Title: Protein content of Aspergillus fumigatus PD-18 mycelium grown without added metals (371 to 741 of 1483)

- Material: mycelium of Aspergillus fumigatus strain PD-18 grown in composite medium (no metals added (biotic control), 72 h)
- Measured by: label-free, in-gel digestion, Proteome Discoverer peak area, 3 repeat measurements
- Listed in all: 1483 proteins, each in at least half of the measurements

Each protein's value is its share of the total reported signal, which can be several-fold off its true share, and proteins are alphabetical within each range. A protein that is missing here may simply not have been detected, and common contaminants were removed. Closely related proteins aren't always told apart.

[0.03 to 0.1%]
25d9-4 (AAA ATPase cdc48) [Q876M7]; ACLA_007560 (Proteasome subunit alpha type) [A1CDS0]; ACLA_009680 (60S ribosomal protein L8, putative) [A1C9X7]; ACLA_024900 (S-adenosylmethionine synthase) [A1CQ53]; ACLA_031860 (Tubulin alpha-1 subunit) [A1CS30]; ACLA_036440 (60S ribosomal protein L35a) [A1CJW6]; ACLA_053530 (Rab GTPase SrgA, putative) [A1C8Y3]; ACLA_053900 (60S ribosomal protein L13) [A1C920]; ACLA_055690 (Mitochondrial phosphate carrier protein (Ptp), putative) [A1C9J7]; ACLA_069330 (40S ribosomal protein S17, putative) [A1C682]; ACLA_090380 (40S ribosomal protein S11) [A1CEP6]; AfA8D5.050 (Isocitrate dehydrogenase) [Q6MYK6]; AFLA_052400 (Isocitrate lyase) [B8NS09]; AFLA_095970 (Scf_1106286418846 genomic scaffold, whole genome shotgun sequence) [B8NL13]; AFUA_1G02070 (Cytochrome C1/Cyt1, putative) [Q4WKL3]; AFUA_1G02550 (Tubulin alpha-1 subunit) [Q4WKG5]; AFUA_1G02670 (ARP2/3 complex 34 kDa subunit , putative) [Q4WKF3]; AFUA_1G03390 (60S ribosomal protein L12) [Q4WK81]; AFUA_1G04900 (Proliferating cell nuclear antigen) [Q4WJT1].
AFUA_1G05080 (60S ribosomal protein P0) [Q4WJR3]; AFUA_1G10630 (S-adenosylmethionine synthase) [Q4WT41]; AFUA_1G11130 (60S ribosomal protein L6) [Q4WSZ2]; AFUA_1G11480 (Uncharacterized protein) [Q4WSV7]; AFUA_2G00220 (Peptide hydrolase) [Q4WIY5]; AFUA_2G04080 (GPR/FUN34 family protein) [Q4WHV3]; AFUA_2G05910 (Hexokinase) [Q4WHC3]; AFUA_2G07520 (Leucine aminopeptidase 2) [Q4X265]; AFUA_2G09490 (Eukaryotic translation initiation factor subunit eIF-4F, putative) [Q4X1M0]; AFUA_2G10520 (Uricase) [Q4X1B8]; AFUA_2G13240 (V-type ATPase, B subunit, putative) [Q4X0J7]; AFUA_2G14270 (Coronin) [Q4X093]; AFUA_2G15430 (Sorbitol/xylulose reductase Sou1-like, putative) [Q4WZX5]; AFUA_3G00340 (Glycosyl hydrolase, putative) [Q4WG09]; AFUA_3G01330 (Class II aldolase/adducin domain protein) [Q4WFR1]; AFUA_3G05450 (Glutamate carboxypeptidase, putative) [Q4WWD5]; AFUA_3G08460 (60S ribosomal protein L35Ae) [Q4WX73]; AFUA_3G08470 (Glucose-6-phosphate 1-dehydrogenase) [Q4WX74]; AFUA_3G12300 (60S ribosomal protein L22, putative) [Q4WYA0].
AFUA_3G14665 (Uncharacterized protein) [Q4WYY2]; AFUA_4G03940 (Ferric-chelate reductase, putative) [Q4W9S0]; AFUA_4G04520 (Succinyl-CoA ligase subunit beta) [Q4W9L3]; AFUA_4G07700 (Clathrin heavy chain) [Q4WP17]; AFUA_4G09000 (60S ribosomal protein L25, putative) [Q4WPE7]; AFUA_4G09090 (Thioredoxin, putative) [Q4WPF6]; AFUA_4G12850 (Calnexin homolog) [Q6Q487]; AFUA_4G13500 (Aldehyde dehydrogenase) [Q4WQP1]; AFUA_5G02750 (Cytochrome c oxidase subunit Va, putative) [Q4WEE8]; AFUA_5G03080 (Septin) [Q4WEI0]; AFUA_5G05540 (Nucleosome assembly protein Nap1, putative) [Q4WTN7]; AFUA_5G06130 (Succinyl-CoA synthetase alpha subunit, putative) [Q4WTU5]; AFUA_5G06500 (Acyl-CoA dehydrogenase family protein) [Q4WTY1]; AFUA_5G07890 (SsDNA binding protein, putative) [Q4WUB7]; AFUA_5G08290 (Aldo-keto reductase, putative) [Q4WUF7]; AFUA_5G11290 (D-amino acid oxidase) [Q4WV94]; AFUA_5G12180 (Ran-specific GTPase-activating protein 1, putative) [Q4WVI1]; AFUA_5G13920 (Hsp90 binding co-chaperone (Sba1), putative) [Q4WW00]; AFUA_5G14340 (Oxidoreductase, short-chain dehydrogenase/reductase family, putative) [Q4WW41].
AFUA_6G03730 (2-methylcitrate dehydratase, putative) [Q4WD72]; AFUA_6G03830 (Ribosomal protein L14) [Q4WD82]; AFUA_6G05110 (Mitochondrial import receptor subunit (Tom40), putative) [Q4WDL0]; AFUA_6G06350 (Proteasome subunit alpha type 3, putative) [Q4WNH5]; AFUA_6G06450 (Proteasome subunit beta type) [Q4WNG5]; AFUA_6G06460 (Fumarylacetoacetate hydrolase family protein) [Q4WNG4]; AFUA_6G07720 (Phosphoenolpyruvate carboxykinase AcuF) [Q4WN39]; AFUA_6G09140 (Oxidoreductase, short-chain dehydrogenase/reductase family) [Q4WMQ0]; AFUA_6G10260 (Aldehyde reductase (AKR1), putative) [Q4WMD7]; AFUA_6G10610 (Ribose 5-phosphate isomerase A) [Q4WMA3]; AFUA_6G12790 (NADH-ubiquinone oxidoreductase 39 kDa subunit, putative) [Q4WLP5]; AFUA_6G13300 (GTP-binding nuclear protein Ran, putative) [Q4WLJ6]; AFUA_6G14340 (Glucooligosaccharide oxidase, putative) [Q4WL94]; AFUA_7G01240 (Phytase, putative) [Q4WAG6]; AFUA_7G02070 (AIF-like mitochondrial oxidoreductase (Nfrl), putative) [Q4WAP9]; AFUA_7G02180 (UDP-N-acetylglucosamine pyrophosphorylase) [Q4WAR0]; AFUA_7G04650 (Proteasome subunit beta type) [Q4WGD4]; AFUA_7G05290 (40S ribosomal protein S13) [Q4WGJ9]; AFUA_8G02130 (1,3-beta-glucanosyltransferase) [Q4WBF7].
AFUA_8G04090 (Choline oxidase (CodA), putative) [Q4WCK6]; AFUB_013850 (Fasciclin domain family) [B0XMR0]; AFUB_018820 (Methionine aminopeptidase 2-1) [B0XTJ7]; AFUB_020690 (Inosine-5'-monophosphate dehydrogenase) [B0XUN4]; AFUB_020940 (Peptidyl-prolyl cis-trans isomerase) [B0XUQ9]; AFUB_029280 (Aromatic aminotransferase Aro8, putative) [B0XTG0]; AFUB_032200 (Phospholipase D (PLD), putative) [B0XV82]; AFUB_033500 (O-methyltransferase) [B0XVZ1]; AFUB_037880 (Proteasome component Prs2, putative) [B0XXM0]; AFUB_037900 (Class V chitinase, putative) [B0XXM2]; AFUB_043280 (Aldose 1-epimerase, putative) [B0XZ62]; AFUB_043630 (Dihydrolipoamide succinyltransferase, putative) [B0XZ97]; AFUB_043760 (Fatty acid synthase beta subunit, putative) [B0XZB0]; AFUB_043770 (Fatty acid synthase alpha subunit FasA, putative) [B0XZB1]; AFUB_046180 (NPP1 domain-containing protein) [B0Y0H2]; AFUB_046460 (Zinc-containing alcohol dehydrogenase, putative) [B0Y0J7]; AFUB_048750 (Zinc-binding oxidoreductase, putative) [B0Y156]; AFUB_049670 (Carboxypeptidase S1, putative) [B0Y1L0]; AFUB_059130 (Arp2/3 complex subunit (Arp3), putative) [B0Y102].
AFUB_062060 (Oxidoreductase, short-chain dehydrogenase/reductase family, putative) [B0Y2J7]; AFUB_064810 (Pyruvate carboxylase) [B0Y5W4]; AFUB_072360 (Proteasome component Prs3, putative) [B0Y729]; AFUB_074270 (Proteasome subunit beta type) [B0Y7L9]; AFUB_074710 (Delta-1-pyrroline-5-carboxylate dehydrogenase PrnC) [B0Y7R3]; AFUB_086030 (Hybrid NRPS/PKS enzyme, putative) [B0YAW2]; AFUB_090640 (FAD dependent oxidoreductase, putative) [B0YCL7]; AFUB_090950 (Septin AspB) [B0YCP7]; AKAW_00803 (Clathrin heavy chain) [G7X6S8]; AKAW_02614 (Proteasome subunit alpha type) [G7XCD7]; AKAW_03383 (Peptidyl-prolyl cis-trans isomerase Cpr7) [G7XE80]; AKAW_09858 (Transcription factor RfeF) [G7XXP6]; ampp (Probable Xaa-Pro aminopeptidase P) [B0Y3V7]; An02g05090 (Contig An02c0150, genomic contig) [A2QCX7]; An04g06890 (Complex: in C. familiaris the 68-) [A2QJF4]; An12g10360 (Contig An12c0350, genomic contig) [A2R0Z3]; An18g06760 (Isocitrate dehydrogenase) [A2RBH7]; Ao3042_01187 (Aldo/keto reductase family protein) [I8I7A8]; Ao3042_07311 (Phosphatidylinositol transfer protein) [I8IF17].
Ao3042_10038 (Fumarate reductase, flavoprotein subunit) [I8IA21]; ATEG_00021 (Glucose-methanol-choline oxidoreductase N-terminal domain-containing protein) [Q0D213]; ATEG_04724 (Phosphoglucomutase) [Q0CNL0]; ATEG_05417 (60S ribosomal protein L38) [Q0CLL7]; ATEG_05434 (Clathrin heavy chain) [Q0CLK0]; ATEG_07743 (fumarate reductase (NADH)) [Q0CEZ1]; BA78_0183 (Protein transport protein Sec23) [A0A084BHV3]; BA78_0594 (Cell wall biogenesis protein/glutathione transferase Gto1) [A0A084BPF8]; BA78_0595 (Uncharacterized protein) [A0A084BPA9]; BA78_0798 (Acetyltransferase component of pyruvate dehydrogenase complex) [A0A084BDB6]; BA78_1066 (Hexokinase) [A0A084C2U8]; BA78_1240 (Vacuolar carboxypeptidase Cps1) [A0A084BM44]; BA78_1735 (Lysophospholipase Plb1) [A0A084BTA0]; BA78_1857 (Thioredoxin reductase) [A0A084BGJ6]; BA78_2239 (Uncharacterized protein) [A0A084BV50]; BA78_2278 (3 ketoacyl coA thiolase peroxisomal A) [A0A084BE17]; BA78_2742 (Saccharopine dehydrogenase) [A0A084BPL1]; BA78_2867 (Oxidative stress protein Svf1) [A0A084BLM2]; BA78_3100 (Actin related protein 2/3 complex subunit 1A) [A0A084BXH9].
BA78_3161 (Esterase) [A0A084C0I6]; BA78_3166 (Glutaminase) [A0A084BYF5]; BA78_3483 (Mitochondrial inner membrane nuclease Nuc1) [A0A084BI92]; BA78_3810 (Fumarate hydratase) [A0A084BFX1]; BA78_3928 (Transcription elongation factor SPT6) [A0A084C0T1]; BA78_4357 (Xylosidase/arabinosidase) [A0A084BNX8]; BA78_4645 (Histone transcription regulator Hir1) [A0A084BFA6]; BA78_4705 (Uncharacterized protein) [A0A084BXV2]; BA78_5471 (Endo alpha 1,4 polygalactosaminidase) [A0A084BYA2]; BA78_5619 (3'2',5' bisphosphate nucleotidase) [A0A084BY21]; BA78_5864 (Ribosomal protein L19) [A0A084BHK9]; BA78_6327 (Alkaline phosphatase) [A0A084BQ54]; BA78_7244 (ATP synthase oligomycin sensitivity conferral protein) [A0A084BD30]; BA78_7387 (Ras small monomeric GTPase RasA) [A0A084BKM9]; BA78_8022 (ATP synthase delta chain mitochondrial) [A0A084BN52]; BA78_8088 (40S ribosomal protein S17) [A0A084BVA3]; BA78_8111 (Cytidine deaminase) [A0A084C1P3]; BA78_8317 (Uncharacterized protein) [A0A084BZH1]; BA78_8705 (Uncharacterized protein) [A0A084C288].
BA78_8742 (Uncharacterized protein) [A0A084BM47]; bglF (Probable beta-glucosidase F) [B0Y7Q8]; bna1-1 (3-hydroxyanthranilate 3,4-dioxygenase 1) [B0Y9Z9]; cipC (CipC protein) [Q1XEW2]; cycA (Cytochrome c) [P56205]; egd2 (Nascent polypeptide-associated complex subunit alpha) [Q4WD81]; EURHEDRAFT_411854 (Putative translation elongation factor EF-2 subunit) [A0A017SFS3]; EURHEDRAFT_412969 (Putative pyruvate decarboxylase) [A0A017SC72]; EURHEDRAFT_415675 (Aminopeptidase) [A0A017S5D9]; EURHEDRAFT_416358 (60S acidic ribosomal protein P0) [A0A017S3R6]; EURHEDRAFT_447549 (Histone H4) [A0A017SQ96]; EURHEDRAFT_456502 (UDP-glucose pyrophosphorylase) [A0A017SDW6]; EURHEDRAFT_519118 (GroES-like protein) [A0A017S1L4]; EURHEDRAFT_528481 (Putative cytochrome c oxidase subunit VA) [A0A017SQR1]; fahA (Fumarylacetoacetase fahA) [Q4WHT8]; ftmOx1 (Verruculogen synthase) [B9WZX5]; ftmPT1 (Tryprostatin B synthase) [B9WZX3]; icl1 (Isocitrate lyase) [Q6T267]; kex1 (Pheromone-processing carboxypeptidase kex1) [B0XQ16].
lap1 (Leucine aminopeptidase 1) [Q5VJG6]; mcr1 (NADH-cytochrome b5 reductase 2) [Q4WJW8]; pab1 (Polyadenylate-binding protein, cytoplasmic and nuclear) [Q4WK03]; pepA (Aspergillopepsin-1) [B0Y1V8]; pgaB (Probable endopolygalacturonase B) [B0YAH0]; prt1 (Eukaryotic translation initiation factor 3 subunit B) [B0XRG7]; psoA (Pseurotin A) [A7UC77]; Q5VJG5 (Peptide hydrolase); sfaD (G protein beta subunit SfaD) [C1KIY8]; sfh5 (Phosphatidylinositol transfer protein sfh5) [Q4WEP0]; shmB (Serine hydroxymethyltransferase, cytosolic) [Q4WXF4]; TIF6 (Eukaryotic translation initiation factor 6) [Q4WTT3]; TUB1 (Beta-tubulin) [Q96UM1].

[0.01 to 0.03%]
ACLA_026630 (Septin) [A1CQM5]; ACLA_040170 (60S ribosomal protein L22, putative) [A1CKX7]; ACLA_047970 (Aldehyde dehydrogenase Ald3, putative) [A1CHH3]; ACLA_051910 (Histidyl-tRNA synthetase, mitochondrial) [A1CIL4]; ACLA_055100 (Flavohemoprotein) [A1C9D9]; ACLA_057420 (GMC oxidoreductase, putative) [A1C3U6]; ACLA_060580 (Fatty acid synthase beta subunit, putative) [A1CC46]; ACLA_068930 (Oxidoreductase, 2-nitropropane dioxygenase family, putative) [A1C644]; ACLA_073790 (Histone H4) [A1C7H2].
AFUA_1G02730 (Mitochondrial phosphate carrier protein (Ptp), putative) [Q4WKE7]; AFUA_1G04950 (Serine/threonine-protein phosphatase) [Q4WJS6]; AFUA_1G05270 (PLC-like phosphodiesterase) [Q4WJP4]; AFUA_1G06240 (Riboflavin synthase, alpha subunit) [Q4WJE7]; AFUA_1G06340 (60S ribosomal protein L27) [Q4WJD7]; AFUA_1G08840 (Guanylate kinase) [Q4WTL9]; AFUA_1G08850 (Septin) [Q4WTL8]; AFUA_1G08980 (UPF0160 domain protein MYG1, putative) [Q4WTK5]; AFUA_1G09330 (Eukaryotic translation initiation factor 3 subunit F) [Q4WTH0].
AFUA_1G09550 (Dynein light chain (Tctex1), putative) [Q4WTE8]; AFUA_1G12290 (NADH-ubiquinone oxidoreductase 19 kDa subunit, putative) [Q4WSM3]; AFUA_1G13260 (Coatomer subunit epsilon, putative) [Q4WSC4]; AFUA_1G14850 (Acyl-CoA dehydrogenase, putative) [Q4WRW6]; AFUA_1G15450 (Adenylosuccinate synthetase) [Q4WRQ7]; AFUA_2G05110 (Small nuclear ribonucleoprotein SmD1, putative) [Q4WHK1]; AFUA_2G05790 (Dolichyl-diphosphooligosaccharide--protein glycosyltransferase subunit 1) [Q4WHD5]; AFUA_2G09310 (Mitochondrial ATP synthase epsilon chain domain-containing protein) [Q4X1N8]; AFUA_2G10220 (Glycerol dehydrogenase, putative) [Q4X1E8].
AFUA_2G10600 (NADH-ubiquinone oxidoreductase 299 kDa subunit, putative) [Q4X1B0]; AFUA_2G10610 (COPI vesicle coat beta' subunit, putative) [Q4X1A9]; AFUA_2G11290 (Orotate phosphoribosyltransferase) [Q4X141]; AFUA_2G12180 (Lectin family integral membrane protein, putative) [Q4X0V3]; AFUA_2G13710 (NADH-ubiquinone oxidoreductase 49 kDa subunit, putative) [Q4X0E9]; AFUA_2G14030 (Arginyl-tRNA synthetase) [Q4X0B7]; AFUA_2G15510 (DUF866 domain protein) [Q4WZW7]; AFUA_2G15760 (Poly(A)+ RNA transport protein (UbaA), putative) [Q4WZU2]; AFUA_2G15940 (Cofactor for methionyl-and glutamyl-tRNA synthetases, putative) [Q4WZS4].
AFUA_2G16200 (Uracil phosphoribosyltransferase) [Q4WZP7]; AFUA_2G18070 (Neutral protease 2) [Q4WZ59]; AFUA_3G00310 (Extracellular phytase, putative) [Q4WG12]; AFUA_3G10390 (Esterase) [Q4WXR1]; AFUA_3G11640 (Homoserine dehydrogenase) [Q4WY36]; AFUA_3G11710 (Saccharopine dehydrogenase) [Q4WY41]; AFUA_3G12560 (Allantoicase Alc, putative) [Q4WYC6]; AFUA_3G12620 (Acyl-CoA:6-aminopenicillanic-acid-acyltransferase, putative) [Q4WYD2]; AFUA_3G12850 (Ubiquitin conjugating enzyme (UbcB), putative) [Q4WYF5].
AFUA_3G13010 (Zn-dependent hydrolase/oxidoreductase family protein, putative) [Q4WYH1]; AFUA_3G13910 (NADH-ubiquinone oxidoreductase B18 subunit, putative) [Q4WYQ8]; AFUA_4G02790 (Carbon-nitrogen family hydrolase, putative) [Q4WA36]; AFUA_4G03660 (Acid phosphatase, putative) [Q4W9U8]; AFUA_4G03900 (Peroxisomal multifunctional beta-oxidation protein (MFP), putative) [Q4W9S4]; AFUA_4G04410 (3-hydroxybutyryl-CoA dehydrogenase, putative) [Q4W9M5]; AFUA_4G04740 (Ran exchange factor Prp20/Pim1, putative) [Q4W9J1]; AFUA_4G05910 (NADH-ubiquinone oxidoreductase 21 kDa subunit, putative) [A4D9N7]; AFUA_4G06620 (Glutamate dehydrogenase) [Q4WNQ8].
AFUA_4G08120 (Protease inhibitor (Tfs1), putative) [Q4WP58]; AFUA_4G09140 (L-ornithine aminotransferase Car2, putative) [Q4WPG1]; AFUA_4G11310 (Fructose-1,6-bisphosphatase Fbp1, putative) [Q4WQ24]; AFUA_4G12880 (LCCL domain-containing protein) [Q4WQH8]; AFUA_5G00720 (GNAT family acetyltransferase, putative) [Q4WDU8]; AFUA_5G02370 (Vacuolar ATP synthase catalytic subunit A, putative) [Q4WEB0]; AFUA_5G02850 (Cyclase) [Q4WEF7]; AFUA_5G03990 (Vacuolar aspartyl aminopeptidase Lap4, putative) [Q4WES0]; AFUA_5G04250 (Homocysteine synthase CysD) [Q4WEU7].
AFUA_5G05490 (Seryl-tRNA synthetase) [Q4WTN3]; AFUA_5G05500 (D-3-phosphoglycerate dehydrogenase) [Q4WTN4]; AFUA_5G06540 (NADH-ubiquinone oxidoreductase subunit B17.2, putative) [Q4WTY5]; AFUA_5G07170 (Nucleoside-diphosphate-sugar epimerase, putative) [A4D9I9]; AFUA_5G09400 (Carbonyl reductase, putative) [Q4WUR5]; AFUA_5G09530 (Uncharacterized protein) [Q4WUS8]; AFUA_5G10540 (Glycogen branching enzyme GbeA, putative) [Q4WV24]; AFUA_5G13730 (NlpC/P60-like cell-wall peptidase, putative) [Q4WVY3]; AFUA_6G02460 (Glucosamine 6-phosphate acetyltransferase, putative) [Q4WCU5].
AFUA_6G02870 (Uncharacterized protein) [Q4WCY7]; AFUA_6G06580 (Phosphomannomutase) [Q4WNF2]; AFUA_6G07640 (Lysine--tRNA ligase) [Q4WN47]; AFUA_6G10300 (Thioredoxin, putative) [Q4WMD4]; AFUA_6G10830 (Serine/threonine-protein phosphatase) [Q4WM81]; AFUA_6G12220 (Isochorismatase family hydrolase, putative) [Q4WLV1]; AFUA_6G12280 (NADH-ubiquinone oxidoreductase 213 kDa subunit) [Q4WLU6]; AFUA_6G12630 (Leucyl-tRNA synthetase) [Q4WLR1]; AFUA_6G12660 (40S ribosomal protein S10b) [Q4WLQ8].
AFUA_6G13250 (60S ribosomal protein L31e) [Q4WLK1]; AFUA_7G02340 (L-PSP endoribonuclease family protein (Hmf1), putative) [Q4WAS6]; AFUA_7G03970 (DUF7707 domain-containing protein) [Q4WG68]; AFUA_7G04180 (Amine oxidase) [Q4WG89]; AFUA_8G03990 (U5 snRNP component Snu114, putative) [Q4WCL6]; AFUA_8G07100 (SH3b domain-containing protein) [Q4WBR4]; AFUB_000980 (Alpha-1,2-mannosidase, putative subfamily) [B0XM55]; AFUB_003360 (6-phosphogluconolactonase, putative) [B0XMN4]; AFUB_005920 (Glycogenin) [B0XP49].
AFUB_007050 (CBS domain protein) [B0XPN9]; AFUB_007450 (EDC4-like protein pdc1 beta-propeller domain-containing protein) [B0XPS9]; AFUB_009940 (60S ribosomal protein L35) [B0XQH1]; AFUB_018110 (1-aminocyclopropane-1-carboxylate deaminase, putative) [B0XT58]; AFUB_019780 (Mitochondrial inner membrane AAA protease Yta12, putative) [B0XU10]; AFUB_021940 (Proteasome subunit beta type) [B0XVE2]; AFUB_034640 (Amine oxidase) [B0XZW8]; AFUB_037320 (Microtubule associated protein EB1, putative) [B0XX99]; AFUB_040260 (Coatomer subunit alpha) [B0XYA9].
AFUB_040430 (Isocitrate dehydrogenase) [B0XYC6]; AFUB_041900 (Succinate-semialdehyde dehydrogenase, putative) [B0XYS3]; AFUB_043730 (Inositol monophosphatase, putative) [B0XZA7]; AFUB_048100 (ABM domain-containing protein) [B0XXF0]; AFUB_050540 (Aldehyde reductase (GliO), putative) [B0Y212]; AFUB_051010 (Glycogen synthase Gsy1, putative) [B0Y2C9]; AFUB_051430 (NAP family protein) [B0Y2H1]; AFUB_056080 (Septin AspA, putative) [B0Y406]; AFUB_056790 (Transcription factor (Snd1/p100), putative) [B0Y477].
AFUB_058180 (Cytochrome c oxidase subunit V) [B0Y0Q6]; AFUB_060510 (Hydroxyacylglutathione hydrolase, putative) [B0Y1R2]; AFUB_064600 (Proteasome subunit beta type) [B0Y5U3]; AFUB_064740 (Peptidyl-prolyl cis-trans isomerase) [B0Y5V8]; AFUB_069820 (Histidyl-tRNA synthetase, mitochondrial) [B0Y4P6]; AFUB_070010 (Glutamine synthetase) [B0Y4R5]; AFUB_083220 (NADH-ubiquinone oxidoreductase 178 kDa subunit, putative) [B0YA31]; AFUB_092770 (Uncharacterized protein) [B0YBG9]; AKAW_06787 (Proliferating cell nuclear antigen) [G7XPC7].
An01g06060 (Function: rab11 of R. norvegicus influences endosome to TGN vesicular trafficking) [A2Q8Z1]; An07g02650 (Contig An07c0070, genomic contig) [A2QMM5]; Ao3042_05455 (Glutamate dehydrogenase) [I8II50]; Ao3042_06136 (Fucose-specific lectin FleA) [I7ZZA0]; ASPNIDRAFT_54109 (Uncharacterized protein) [G3YDN2]; ATEG_01528 (40S ribosomal protein S14) [Q0CXQ6]; ATEG_05775 (Septin-type G domain-containing protein) [Q0CKK9]; ATEG_06131 (Gem-associated protein 5 TPR domain-containing protein) [Q0CJK3]; ATEG_08435 (Amidase domain-containing protein) [Q0CCZ9].
BA78_0144 (Elongation factor Tu) [A0A084BPX9]; BA78_0353 (NADPH--cytochrome P450 reductase) [A0A084BEG2]; BA78_0382 (Tripeptidyl peptidase A) [A0A084BVC6]; BA78_0411 (Beta N acetylhexosaminidase NagA) [A0A084BL96]; BA78_0446 (Cystathionine beta-synthase) [A0A084BU67]; BA78_0671 (Uncharacterized protein) [A0A084BM01]; BA78_0998 (Endoglucanase) [A0A084BRU7]; BA78_1278 (Peptidase) [A0A084BY07]; BA78_1906 (Glycerol-3-phosphate dehydrogenase) [A0A084C2B4].
BA78_2573 (Beta glucosidase) [A0A084BP36]; BA78_2968 (Heat shock protein Hsp98/Hsp104/ClpA) [A0A084BQP3]; BA78_3014 (Oxidoreductase GMC) [A0A084BTP0]; BA78_3122 (Uncharacterized protein) [A0A084BLH7]; BA78_3255 (Tubulin beta subunit) [A0A084BXR3]; BA78_3283 (D xylose reductase Xyl1) [A0A084BJX5]; BA78_3564 (2 amino 3 carboxymuconate 6 semialdehyde decarboxylase) [A0A084BN03]; BA78_3589 (Alpha 1,3 glucan synthase Ags3) [A0A084BNT5]; BA78_3849 (UV excision repair protein RadW) [A0A084BIK2].
BA78_4179 (Beta lactamase) [A0A084BV08]; BA78_4218 (Endo-chitosanase) [A0A084BZU9]; BA78_4460 (Peptidase M13) [A0A084BKU7]; BA78_4815 (26S proteasome non ATPase regulatory subunit 9) [A0A084BJ58]; BA78_4874 (Acetamidase) [A0A084BP78]; BA78_5188 (Adenylyl cyclase-associated protein) [A0A084BUY1]; BA78_5388 (Hsp70 chaperone BiP) [A0A084BH23]; BA78_5438 (Cellulase CelA/allergen Asp F7) [A0A084BMS4]; BA78_5595 (Amine oxidase) [A0A084BZE7].
BA78_5605 (Allergen Asp F4) [A0A084BZE1]; BA78_5932 (S-methyl-5'-thioadenosine phosphorylase) [A0A084BYC3]; BA78_6070 (Dolichyl-diphosphooligosaccharide--protein glycosyltransferase subunit WBP1) [A0A084BNN6]; BA78_6102 (D arabinitol dehydrogenase ArbD) [A0A084BNR6]; BA78_6152 (Uncharacterized protein) [A0A084BS14]; BA78_6515 (Aminotransferase) [A0A084BRK5]; BA78_6633 (Proline iminopeptidase) [A0A084BIH9]; BA78_6788 (Uncharacterized protein) [A0A084BDS8]; BA78_7069 (Glutathione peroxidase) [A0A084BKS8].
BA78_7467 [A0A084BFG5]; BA78_7723 (Uncharacterized protein) [A0A084BWQ7]; BA78_7728 (Uncharacterized protein) [A0A084BPC2]; BA78_7737 (Uncharacterized protein) [A0A084BQM4]; BA78_8144 (Uncharacterized protein) [A0A084BZ61]; BA78_8372 (Ribosomal protein L26) [A0A084BEN2]; BA78_8575 (Uncharacterized protein) [A0A084BMG0]; cpr6 (Peptidyl-prolyl cis-trans isomerase D) [Q4WIF3]; EURHEDRAFT_407901 (Putative aldo-keto reductase) [A0A017SUA8].
EURHEDRAFT_410718 (Allergen Asp F3) [A0A017SJ09]; EURHEDRAFT_460470 (Fatty acid synthase subunit alpha) [A0A017S8E7]; EURHEDRAFT_462294 (Succinyl-CoA ligase subunit beta) [A0A017S7N4]; EURHEDRAFT_484534 (Ribosomal protein of the small subunit) [A0A017S6B4]; EURHEDRAFT_508017 (Uncharacterized protein) [A0A017S4A2]; ganB (G-protein alpha subunit, putative) [Q8TFX6]; gel2 (1,3-beta-glucanosyltransferase gel2) [P0C954]; GFA1 (Glucosamine-fructose-6-phosphate aminotransferase) [Q6J9U0]; htb1 (Histone H2B) [Q4WWC5].
ilvC (Dihydroxy-acid dehydratase ilvC, mitochondrial) [Q4X099]; MDE1 (Methylthioribulose-1-phosphate dehydratase) [A0A084BGH7]; met3 (Sulfate adenylyltransferase) [Q4WWN8]; PMA1 (Plasma membrane H+-ATPase) [Q96TH7]; psoB (Alpha/beta hydrolase psoB) [Q4WAZ8]; RPL44 (60S ribosomal protein L44) [A0A059U5R2]; tif35 (Eukaryotic translation initiation factor 3 subunit G) [B0XS28].